**SCO6199, Secreted esterase in Streptomyces coelicolor**

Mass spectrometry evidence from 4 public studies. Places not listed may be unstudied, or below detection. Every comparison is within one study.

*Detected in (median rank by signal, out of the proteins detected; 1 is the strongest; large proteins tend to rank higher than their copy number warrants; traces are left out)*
* cultured cells | no. 710 of 2000 (3 studies, 310 to 820)

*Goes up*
* mycelium of Streptomyces coelicolor M1152 from batch fermentations | 65 h vs 33 h after inoculation (after vs before phosphate depletion) | 2× (n=3)

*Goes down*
* Streptomyces coelicolor colonies grown on SFM agar | strain 2H1A vs wild type | 3.5× (n=3)
* Streptomyces coelicolor colonies grown on SFM agar | strain 2H1I vs wild type | 1.6× (n=3)